Homo sapiens CIR1 – Corepressor interacting with RBPJ 1

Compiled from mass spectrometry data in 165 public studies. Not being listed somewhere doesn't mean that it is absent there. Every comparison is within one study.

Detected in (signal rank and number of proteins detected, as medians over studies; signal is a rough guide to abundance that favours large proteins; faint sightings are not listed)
- T-REx-293 cells — rank 2200 of 8900 (1 study)
- NCI-H929 cells — rank 3000 of 8500 (1 study)
- RC-K8 cells — rank 3100 of 7800 (1 study)
- glioblastoma cells — rank 2900 of 6800 (2 studies, 1300 to 4500)
- MM.1S cells — rank 3100 of 6900 (4 studies, 1300 to 4000)
- JJN-3 cells — rank 3500 of 8400 (1 study)
- HaCaT cells (Homo sapiens with Human alphaherpesvirus 1) — rank 3000 of 5800 (1 study)
- T-ALL cells — rank 3500 of 7500 (1 study)
- N/TERT-1 keratinocytes — rank 3400 of 6900 (1 study)
- acute myeloid leukemia cells — rank 2700 of 4300 (1 study)
- SW480 cells — rank 3600 of 6900 (3 studies, 2100 to 4800)
- CD4+ T cells — rank 3800 of 7700 (1 study)
- neutrophils — rank 3100 of 5000 (1 study)
- OCI-Ly1 cells — rank 3900 of 7900 (1 study)
- H460 cells — rank 3600 of 6500 (1 study)
- SEM cells — rank 4000 of 8100 (1 study)
- KM12SM cells — rank 3700 of 6700 (1 study)
- K029A cells — rank 3800 of 6600 (1 study)
- HAP1 cells — rank 4000 of 7200 (5 studies, 3600 to 5700)
- induced pluripotent stem cells — rank 4300 of 8400 (2 studies, 3800 to 4900)
- SUM159PT cells — rank 4100 of 7200 (1 study)
- SW620 cells — rank 4000 of 6800 (1 study)
- kidney tubular epithelial cells — rank 4700 of 9200 (1 study)
- lung — rank 4800 of 9800 (2 studies, 4300 to 5300)
- iPSC-derived cardiomyocytes — rank 5100 of 11000 (1 study)
- luminal progenitor cells — rank 3700 of 5800 (1 study)
- CD8+ CAR-T cells — rank 3900 of 6400 (1 study)
- A549 cells (Homo sapiens with Influenza A virus) — rank 4600 of 8800 (2 studies, 4200 to 5000)
- K562 cells — rank 4100 of 7000 (8 studies, middle half 3900 to 4600)
- RKO cells — rank 4200 of 7000 (1 study)
- Jurkat cells — rank 4400 of 7700 (5 studies, 3700 to 4700)
- neural progenitor cells — rank 3800 of 5700 (1 study)
- EA.hy926 cells — rank 4500 of 7900 (2 studies, 4300 to 4600)
- iPSC-derived neural cells — rank 4600 of 8300 (1 study)
- THP-1 cells — rank 3900 of 5900 (1 study)
- MFM223 and MDA-MB-231 cells — rank 4200 of 6900 (1 study)
- KM12C cells — rank 4200 of 6800 (1 study)
- Merkel cell carcinoma xenograft tumor (Homo sapiens with Mus musculus) — rank 5300 of 11000 (1 study)
- BT-20 cells — rank 4600 of 8100 (1 study)
- VL-17A cells — rank 4000 of 6100 (1 study)
- U-937 cells — rank 3900 of 5800 (1 study)
- pericytes (Homo sapiens with Severe acute respiratory syndrome coronavirus 2) — rank 4200 of 6500 (1 study)
- SK-MEL-28 cells — rank 5400 of 11000 (1 study)
- A-498 cells — rank 4400 of 7400 (1 study)
- trophectoderm-like cells — rank 4800 of 8600 (1 study)
- MCF7 and T47D cells — rank 4500 of 7400 (1 study)
- HEK293 cells — rank 4600 of 7600 (8 studies, middle half 4400 to 5000)
- pericytes (Homo sapiens with Human immunodeficiency virus 1 with Severe acute respiratory syndrome coronavirus 2) — rank 4200 of 6500 (1 study)
- embryoid bodies — rank 5100 of 9500 (1 study)
- mesenchymal stem cells — rank 4600 of 7500 (1 study)
- osteosarcoma cells — rank 4400 of 7100 (1 study)
- urothelial cells — rank 4600 of 7500 (1 study)
- Calu-3 cells (Homo sapiens with Severe acute respiratory syndrome coronavirus 2) — rank 4600 of 7500 (2 studies, 4500 to 4700)
- MDA-MB-231 cells — rank 4300 of 6400 (5 studies, 840 to 6200)
- SNU-C5 cells (Homo sapiens with Escherichia coli) — rank 5100 of 9100 (1 study)
- giant cell tumor of bone cells — rank 4500 of 7000 (1 study)
- urothelial cells (Homo sapiens with BK polyomavirus) — rank 4700 of 7500 (1 study)
- A673 cells — rank 4300 of 6300 (1 study)
- LP-1 cells — rank 4900 of 8100 (1 study)
- 1321N1 cells — rank 5600 of 11000 (1 study)
- MDA-MB-468 cells — rank 5100 of 8800 (2 studies, 4600 to 5500)
- lymphoma cell lines — rank 5200 of 9100 (1 study)
- LM2 cells — rank 4700 of 7400 (1 study)
- SNU-C5 cells — rank 4900 of 8000 (1 study)
- A375 cells — rank 5000 of 8100 (3 studies, 4800 to 5300)
- PEO1 cells — rank 4400 of 6300 (1 study)
- KBM-7 cells — rank 4800 of 7500 (1 study)
- fibroblasts (Homo sapiens with Human betaherpesvirus 5) — rank 4600 of 6900 (1 study)
- NCI-H1568 cells — rank 4700 of 7200 (1 study)
- osteoblasts — rank 4700 of 7100 (1 study)
- NB1 cells — rank 4600 of 6700 (1 study)
- A2780 cells — rank 4800 of 7300 (1 study)
- OPM-2 cells — rank 5100 of 8100 (1 study)
- MIA PaCa-2 cells — rank 4700 of 6900 (2 studies, 4600 to 4800)
- bone marrow mesenchymal stem cells — rank 4800 of 7100 (1 study)
- BT-474 cells — rank 5100 of 8000 (2 studies, 3900 to 6300)
- OV231 cells — rank 4800 of 7200 (1 study)
- renal proximal tubular epithelial cells — rank 5000 of 7500 (1 study)
- HepG2 cells — rank 5200 of 8200 (7 studies, 3800 to 6600)
- MCF7 cells — rank 5300 of 8400 (4 studies, 4500 to 5600)
- foreskin fibroblasts — rank 5500 of 9000 (1 study)
- embryonic stem cells — rank 5600 of 9300 (2 studies, 4500 to 6600)
- fibroblasts — rank 5000 of 7600 (1 study)
- HFFF-TERT fibroblasts (Homo sapiens with Human betaherpesvirus 5) — rank 5100 of 7800 (1 study)
- renal proximal tubular epithelial cells (Homo sapiens with BK polyomavirus) — rank 5000 of 7500 (1 study)
- HCT116 cells — rank 5400 of 8400 (4 studies, 3800 to 7500)
- ARPE-19 cells — rank 5400 of 8300 (1 study)
- A549 cells — rank 5300 of 8000 (3 studies, 4800 to 5400)
- BT-549 cells — rank 5100 of 7500 (1 study)
- U2OS cells — rank 5400 of 8100 (2 studies, 5200 to 5700)
- SH-SY5Y cells — rank 5800 of 9400 (4 studies, 3400 to 6100)
- Huh7 cells — rank 5800 of 9000 (4 studies, 5000 to 6700)
- NALM-6 cells — rank 5500 of 8100 (1 study)
- MCF10A cells — rank 5500 of 8300 (2 studies, 5000 to 6100)
- DLD-1 cells — rank 5900 of 9300 (2 studies, 5700 to 6100)
- SK-MEL-147 cells — rank 5500 of 8000 (1 study)
- brain endothelial cells — rank 5900 of 8500 (1 study)
- HaCaT cells — rank 5800 of 8400 (3 studies, 3000 to 6300)
- HT-29 cells — rank 6100 of 9100 (3 studies, 4200 to 6300)
- D283 Med cells — rank 6300 of 9600 (1 study)
- HT-1080 cells — rank 6200 of 8900 (1 study)
- PSN1 cells — rank 6200 of 8900 (1 study)

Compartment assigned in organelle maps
- nucleosol — HCC827 cells, MCF7 cells, NCI-H322 cells

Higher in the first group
- PR8 wild-type influenza A virus infection vs mock, in human A549 cells: 1.6-fold (n=6)
- NS1 G184R vs NS1 G184 virus (F103/M106 background), in human A549 cells: quantified only in FM G184R (n=6)
- 3D culture vs 2D adherent culture, control shGFP cells, in human A673 Ewing sarcoma cells: 1.3-fold (n=3)
- TGS1 knockdown vs control shRNA, in human acute myeloid leukaemia cells: 2-fold (n=3)
- SARS-CoV-2 infection (24 h) vs mock, in human Calu-3 cells: 1.8-fold (n=3)
- interferon gamma (600 ng/ml, 48 h) vs DMSO vehicle control, in colorectal cancer patient-derived organoid cells expanded in culture: 2.3-fold (n=3)
- FBL knockdown vs scrambled control, 96 h, in cultured human cells: 1.4-fold (n=3)
- indisulam (24 h) vs DMSO, in human HCT116 cells: 3.9-fold (n=6)
- MG132 vs DMSO in complete medium, in human HEK293T cells: 1.5-fold (n=4)
- MLN4924 vs DMSO in complete medium, in human HEK293T cells: 1.9-fold (n=4)
- MG132 vs DMSO in cysteine-free medium, in human HEK293T cells: 2-fold (n=4)
- MLN4924 vs DMSO in cysteine-free medium, in human HEK293T cells: 2.4-fold (n=4)
- MG132 (from 2 h after infection) vs no MG132, in vaccinia virus infection at 12 h, in human HFFF-TERT fibroblasts: 1.6-fold (n=3)
- elesclomol with CuCl2 vs vehicle (DMSO), in human HT-1080 fibrosarcoma cells: 1.3-fold (n=3)
- iPSC 201B7 vs parental dermal fibroblasts, in human induced pluripotent stem cells 201B7 vs human dermal fibroblasts HDF1388 in culture: 1.8-fold (n=3)
- day 7 of differentiation vs day 0 iPSCs, in human Ff-I01 iPSCs differentiated into hepatocyte-like cells in 2D culture: 2.5-fold (n=3)
- day 9 of differentiation vs day 0 iPSCs, in human Ff-I01 iPSCs differentiated into hepatocyte-like cells in 2D culture: 1.8-fold (n=3)
- day 11 of differentiation vs day 0 iPSCs, in human Ff-I01 iPSCs differentiated into hepatocyte-like cells in 2D culture: 1.4-fold (n=3)
- IFN-γ (24 h) vs no IFN-γ, both with negative control siRNA, in human NCI-H1944 lung adenocarcinoma cells: 1.4-fold (n=3)
- IFN-γ (48 h) vs no IFN-γ, both with negative control siRNA, in human NCI-H1944 lung adenocarcinoma cells: 1.3-fold (n=3)
- IFN-γ (24 h) vs no IFN-γ, both with PTP4A1 siRNA, in human NCI-H1944 lung adenocarcinoma cells: 1.6-fold (n=3)
- IFN-γ (48 h) vs no IFN-γ, both with PTP4A1 siRNA, in human NCI-H1944 lung adenocarcinoma cells: 1.7-fold (n=3)
- compound T (48 h) vs DMSO, in human PC3 cells: 1.5-fold (n=3)
- 12 h after enzymatic dissociation vs undissociated monolayer, in human induced pluripotent stem cell-derived retinal pigment epithelium monolayers: 1.4-fold (n=3)
- 48 h after enzymatic dissociation vs undissociated monolayer, in human induced pluripotent stem cell-derived retinal pigment epithelium monolayers: 1.3-fold (n=3)
- IFNγ priming vs no priming, both infected with EPEC-0 for 2 h, in human SNU-C5 colorectal cancer cells: 1.4-fold (n=2)
- Semliki Forest virus infection vs mock, in human THP-1 cells: 1.9-fold (n=4)
- temozolomide for 21 days vs untreated, in human U251 glioblastoma cells under continuous temozolomide treatment: 1.8-fold (n=5)

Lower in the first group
- 22Rv1 prostate cancer cells vs benign RWPE-1 cells, both in MEM, in human 22Rv1 prostate cancer cells vs human RWPE-1 benign prostate epithelial cells: 3.7-fold (n=3)
- osteogenic induction for 14 days vs growth medium (day 0), mock control cells, in human ASC/TERT1 adipose-derived mesenchymal stem cells carrying an empty vector: 1.9-fold (n=3)
- EBV infection (14 days) vs uninfected, in primary B cells isolated from human peripheral blood and cultured: 1.3-fold (n=3)
- BI03058451 (1 µM, 24 h) vs DMSO, in human HEK293 cells: 1.5-fold (n=3)
- cycloheximide (100 µg/ml, 24 h) vs DMSO, in human HEK293 cells: 1.6-fold (n=3)
- CC-885 (1 µM, 24 h) vs DMSO, in human HEK293 cells: 1.5-fold (n=3)
- replicative senescent vs proliferative, both ATP-supplemented, in NP-40-insoluble fraction of human IMR90 lung fibroblasts: 5.2-fold (n=4)
- day 14 of neuronal induction vs undifferentiated iPSCs, in human iPSC-derived cells carrying doxycycline-inducible NGN2, cultured feeder-free: 2.1-fold (n=3)
- ATP6V1E1 knockdown vs non-targeting control, in lysosomes isolated by Lyso-IP from human K562 CRISPRi cells (total lysosomal extract): 2.3-fold (n=3)
- imatinib-resistant ImR vs parental K562, both drug-free, in human K562 chronic myeloid leukemia cells and their imatinib-resistant derivative ImR: 1.6-fold (n=4)
- LNCaP prostate cancer cells vs benign RWPE-1 cells, both in MEM, in human LNCaP prostate cancer cells vs human RWPE-1 benign prostate epithelial cells: 3-fold (n=3)
- palbociclib (7 days) vs DMSO, in serum-containing medium, in human MDA-MB-231 breast cancer cells: 1.9-fold (n=2)
- palbociclib (7 days) vs DMSO, serum-free medium for the last 24 h, in human MDA-MB-231 breast cancer cells: 1.9-fold (n=3)
- compound T (48 h) vs DMSO, in human NCI-H660 cells: quantified only in H660 DMSO (n=3)
- wheldone (1 µM, 24 h) vs DMSO, in human OV231 ovarian cancer cells: 1.7-fold (n=3)
- PC3 prostate cancer cells vs benign RWPE-1 cells, both in MEM, in human PC3 prostate cancer cells vs human RWPE-1 benign prostate epithelial cells: 2.5-fold (n=3)
- day 90 vs day 60, in intact dorsal forebrain-enriched telencephalic organoids grown from human H9 embryonic stem cells: 1.5-fold (n=3)
- temozolomide for 6 days vs untreated, in human U251 glioblastoma cells under continuous temozolomide treatment: 4.5-fold (n=5)
- aging vs control, in human WI-38 fibroblast cells: 2.6-fold

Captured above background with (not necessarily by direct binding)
- BirA*-ARGLU1 pull-down vs BirA* alone, both vehicle-treated, in BioID streptavidin pull-downs of BirA*-ARGLU1 from human Flp-In T-REx 293 cells vs streptavidin pull-downs of BirA* control from human Flp-In T-REx 293 cells: quantified only in ARGLU1 vehicle (n=2)
- BirA*-CAPAM pull-down vs BirA* alone, in streptavidin BioID pull-downs from human HEK293 T-REx Flp-In cells: quantified only in CAPAM bait (n=3)
- BirA*-METTL3 (N-terminal) pull-down vs BirA* alone, in streptavidin BioID pull-downs from human HEK293 T-REx Flp-In cells: 2.3-fold (n=4)
- full-length RNPS1-TurboID vs NLS-TurboID control, in streptavidin pull-downs of biotinylated proteins from human HEK293 Flp-In T-REx cells expressing FLAG-TurboID constructs: quantified only in RNPS1 full-length (n=4)
- RNPS1 C-terminal deletion-TurboID vs NLS-TurboID control, in streptavidin pull-downs of biotinylated proteins from human HEK293 Flp-In T-REx cells expressing FLAG-TurboID constructs: quantified only in RNPS1 DelC (n=4)
- full-length RNPS1-UltraID vs NLS-UltraID control, in streptavidin pull-downs of biotinylated proteins from human HEK293 Flp-In T-REx cells expressing Myc-UltraID constructs: quantified only in RNPS1 full-length (n=4)
- Af1521 beads vs empty beads, with wild-type PARP14 expressed, in Af1521 macrodomain pull-downs from human HEK293T cells expressing YFP-PARP14 vs empty control-bead pull-downs from human HEK293T cells expressing YFP-PARP14: 5-fold (n=5, technical repeats)
- Af1521 beads vs empty beads, with macrodomain 1 mutant PARP14 expressed, in Af1521 macrodomain pull-downs from human HEK293T cells expressing YFP-PARP14 vs empty control-bead pull-downs from human HEK293T cells expressing YFP-PARP14: 4.7-fold (n=5, technical repeats)
- anti-GFP vs anti-IgG pull-down, cells expressing mRFP-Q74 and GFP, in immunoprecipitates from human HEK293T cells: quantified only in anti-GFP, Q74+GFP (n=3)
- anti-GFP vs anti-IgG pull-down, cells expressing mRFP-Q74 and GFP-SPP, in immunoprecipitates from human HEK293T cells: quantified only in anti-GFP, Q74+SPP (n=3)
- MBD3-3xFLAG pull-down vs untagged control pull-down, in anti-FLAG pull-downs from nuclear extract of human induced pluripotent stem cells: 2.7-fold (n=3)

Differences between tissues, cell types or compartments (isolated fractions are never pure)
- nucleus vs cytosol, resting cells, in Homo sapiens CD4+ T cells: 5-fold higher (n=3)
- foreskin fibroblasts vs H9 embryonic stem cells, in Homo sapiens: 1.4-fold lower (n=3)
- nuclear fraction vs cytoplasmic fraction, in Homo sapiens HEK293F cells: quantified only in nucleus input (n=4)

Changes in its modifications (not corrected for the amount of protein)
- S196 phosphorylation (Q86X95): overnight delay vs direct processing, both snap-frozen, in mononuclear cells from acute myeloid leukemia patient blood, snap-frozen: quantified only in overnight, snap-frozen (n=2)
- S202 phosphorylation (Q86X95): MRTX1257 (24 h) vs DMSO, in human NCI-H358 lung cancer cells: 1.3-fold higher (n=4)
- S202 phosphorylation (Q86X95): lapatinib (24 h) vs DMSO, in human OE19 oesophageal adenocarcinoma cells: 2.3-fold higher (n=3)
- S202 phosphorylation (Q86X95): ZNF217 knockout vs wild type, in human RC-K8 lymphoma cell clones: 1.6-fold higher (n=4)
- S202 phosphorylation (Q86X95): okadaic acid vs untreated, in human retinal pigment epithelial cells: 1.4-fold lower (n=3)
- S305 phosphorylation (Q86X95): MRTX1257 (24 h) vs DMSO, in human SW837 colorectal cancer cells: 1.5-fold higher (n=4)
- S305 and/or S307 phosphorylation (Q86X95): doxycycline-induced KRAS G12D vs vehicle, in human iPSC-derived alveolar epithelial type 2 cells carrying doxycycline-inducible KRAS G12D: 1.5-fold higher (n=4)
- S390 phosphorylation (Q86X95): CT45 siRNA vs control siRNA, carboplatin, in human 59M ovarian cancer cells: 2.9-fold higher (n=4)
- S390 phosphorylation (Q86X95): vvDD-IL2 vaccinia virus infection vs mock, in human PANC-1 pancreatic carcinoma cells: 1.4-fold higher (n=4)
- S390 and/or S392 and/or S394 phosphorylation (Q86X95): brigatinib (2.5 µM, 24 h) vs untreated, in human OVCAR-8 ovarian cancer cells: 1.3-fold higher (n=3)
- S392 phosphorylation (Q86X95): okadaic acid vs untreated, in human retinal pigment epithelial cells: 1.3-fold lower (n=3)
- S392 and/or S394 phosphorylation (Q86X95): vvDD-IL2 vaccinia virus infection vs mock, in human PANC-1 pancreatic carcinoma cells: 1.4-fold higher (n=4)
- S394 phosphorylation (Q86X95): MRTX1257 (24 h) vs DMSO, in human MIA PaCa-2 pancreatic cancer cells: 2-fold higher (n=4)
- S394 phosphorylation (Q86X95): okadaic acid vs untreated, in human retinal pigment epithelial cells: 1.3-fold lower (n=3)
- S394 phosphorylation (Q86X95): LB-100 (4 µM, 12 h) vs untreated, in human SW-480 colorectal adenocarcinoma cells: 2.7-fold lower (n=4)
- S394 phosphorylation (Q86X95): MRTX1257 (72 h) vs DMSO, in human SW837 colorectal cancer cells: 2.4-fold higher (n=4)